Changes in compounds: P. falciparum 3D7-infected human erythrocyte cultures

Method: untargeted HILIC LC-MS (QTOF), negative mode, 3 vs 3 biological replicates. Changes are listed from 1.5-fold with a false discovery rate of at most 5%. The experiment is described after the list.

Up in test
metabolite,fold,consistent_replicates,q
Phosphorylcholine,2-fold,3/3,0.0008
Dihydroxyacetone phosphate,1.8-fold,3/3,0.002
Phosphoenolpyruvic acid,1.8-fold,3/3,0.002
"1,3-Bisphosphoglyceric acid",1.7-fold,3/3,0.004

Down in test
molecule,fold,consistent_replicates,q
Thr-Pro-Asp-Ala-Val-Met,9.5-fold,2/2,0.003
Val-Asp-Glu-Val-Gly,7.1-fold,3/3,0.0006
Pro-Trp-Thr-Gln,6.7-fold,3/3,0.001
Pro-Glu-Glu,6.3-fold,3/3,0.0007
His-Leu-Asp,6.1-fold,3/3,0.0006
Ala-Thr,5.5-fold,3/3,0.001
Gly-Gly-Glu-Ala-Leu,5.4-fold,3/3,0.001
Pro-Pro-Val-Gln,5.2-fold,3/3,0.0008
Pro-Glu-Asn-Phe,5-fold,3/3,0.001
Val-Asp-Pro-Val-Asn-Phe,4.9-fold,3/3,0.003
Pro-Val-Asn-Phe,4.8-fold,3/3,0.0008
Gly-Pro-Glu,4.3-fold,3/3,0.003
Pro-Val-Gln,4.2-fold,3/3,0.0006
Pro-Asn-Ala-Leu-Ser,4.1-fold,3/3,0.003
His-Val-Asp-Pro-Glu-Asn-Phe,3.9-fold,3/3,0.002
Pro-Ala-Val-His,3.9-fold,3/3,0.001
His-Val-Asp-Asp,3.9-fold,3/3,0.001
Pro-Glu-Glu-Lys,3.5-fold,3/3,0.001
Pipecolic acid,3.1-fold,3/3,0.0008
Deoxyribose 5-phosphate,3.1-fold,3/3,0.0006
Thr-Asn-Val-Lys,3-fold,3/3,0.002
Pro-Val-Gln-Ala,2.9-fold,3/3,0.001
Pro-Glu,2.7-fold,3/3,0.0008
Pro-Asp,2.6-fold,3/3,0.0007
"2-C-Methyl-D-erythritol 2,4-cyclodiphosphate",1.8-fold,3/3,0.007
Val-Leu-Ser-Pro-Ala-Asp,1.7-fold,3/3,0.01
Thr-Ser-Lys-Tyr,1.6-fold,3/3,0.01
Val-Leu-Ser-Pro-Ala,1.5-fold,3/3,0.02
Lysine,1.5-fold,3/3,0.04

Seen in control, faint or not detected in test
molecule,replicates_detected
Farnesyl pyrophosphate,3/3

What differed: indolmycin vs untreated, 78 h after drug administration (second cycle, 34 hpi). Synchronised P. falciparum 3D7 cultures in human red cells were exposed to 50 µM indolmycin or DMSO for 30 hours and sampled 78 hours after drug addition, at the trophozoite stage of the following cycle. Indolmycin stops translation in the apicoplast, the parasite's plastid and its only source of isoprenoid precursors in blood stages. Farnesyl and geranylgeranyl pyrophosphate made from these precursors are needed to prenylate proteins such as Rab GTPases.

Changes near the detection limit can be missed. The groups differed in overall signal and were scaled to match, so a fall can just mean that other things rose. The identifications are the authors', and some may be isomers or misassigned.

Short peptides, likely haemoglobin-derived, fall up to about 9.5-fold, pointing to reduced haemoglobin digestion. Farnesyl pyrophosphate was detected only in controls, and the isoprenoid pathway intermediate 2-C-methyl-D-erythritol 2,4-cyclodiphosphate is 1.8-fold lower. Phosphorylcholine and glycolytic intermediates such as dihydroxyacetone phosphate and phosphoenolpyruvate are higher.